ctage5 (CTAGE family, member 5), Danio rerio [ENSDARP00000123794]

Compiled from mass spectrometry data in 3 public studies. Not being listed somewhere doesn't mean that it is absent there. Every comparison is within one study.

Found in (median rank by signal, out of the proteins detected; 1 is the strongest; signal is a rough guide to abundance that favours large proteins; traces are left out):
liver [#1600 of 5200 (1 study)]
atrium [#2900 of 5300 (1 study)]
embryo [#3600 of 7700 (1 study)]
ventricle [#3500 of 5000 (1 study)]